Homo sapiens Osteocalcin (BGLAP) [P02818]

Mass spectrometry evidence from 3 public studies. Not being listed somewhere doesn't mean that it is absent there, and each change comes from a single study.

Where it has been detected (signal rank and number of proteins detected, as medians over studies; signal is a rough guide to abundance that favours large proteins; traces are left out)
tooth dentine — no. 72 of 120 (1 study)
jaw bone — no. 120 of 190 (1 study)

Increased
immortalized human KM155C25 skeletal muscle satellite cells; differentiation day 3 (72 h) vs proliferating myoblasts (day -1): 2.2-fold (n=3)
immortalized human KM155C25 skeletal muscle satellite cells; differentiation day 4 (96 h) vs proliferating myoblasts (day -1): 2.7-fold (n=3)